N-acetyltransferase domain-containing protein (CNAG_02047), Cryptococcus neoformans

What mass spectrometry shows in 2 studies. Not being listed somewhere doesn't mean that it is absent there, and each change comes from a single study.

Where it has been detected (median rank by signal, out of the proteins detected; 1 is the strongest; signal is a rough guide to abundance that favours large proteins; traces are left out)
- cultured cells; #1600 of 4400 (1 study)

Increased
- Cryptococcus neoformans KN99 cells; DMEM at 37°C and 5% CO2 vs YPD at 30°C, wild type: 2.5x (n=4)
- Cryptococcus neoformans serotype A strains cultured in YPD broth; latent isolate UgCl223 vs reference strain KN99α: 2.6x (n=4)